## Cathepsin D (A0A1B0GU92), Homo sapiens

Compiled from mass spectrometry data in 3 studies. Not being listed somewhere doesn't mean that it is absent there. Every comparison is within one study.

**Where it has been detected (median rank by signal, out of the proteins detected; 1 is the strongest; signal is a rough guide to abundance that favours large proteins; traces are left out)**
* Caki-1 cells	#170 of 2200 (1 study)

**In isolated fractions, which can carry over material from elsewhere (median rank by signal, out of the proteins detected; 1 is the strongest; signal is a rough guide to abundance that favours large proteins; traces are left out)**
* lung, extracellular vesicles	#84 of 1800 (1 study)
* MRC-5 cells, membranes	#120 of 870 (1 study)